# Glutathione S-transferase (BP3659), Bordetella pertussis

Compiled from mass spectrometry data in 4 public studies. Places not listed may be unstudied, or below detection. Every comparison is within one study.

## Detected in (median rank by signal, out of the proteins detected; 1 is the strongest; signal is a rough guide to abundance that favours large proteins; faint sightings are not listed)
* cultured cells	no. 730 of 1500 (3 studies, 560 to 740)

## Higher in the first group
* Bordetella pertussis Tohama I cultured in Steiner-Scholte medium; hfq deletion vs wild type, both in iron-depleted medium: quantified only in hfq mutant iron-depleted (n=4)
* Bordetella pertussis Tohama I bacterial cells grown in Stainer-Scholte medium; JN1 rplN 5'-UTR mutant vs wild type: 1.5x (n=3)

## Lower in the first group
* Bordetella pertussis Tohama I cultured in Steiner-Scholte medium; iron-depleted vs iron-replete medium, wild type: quantified only in WT iron-replete (n=4)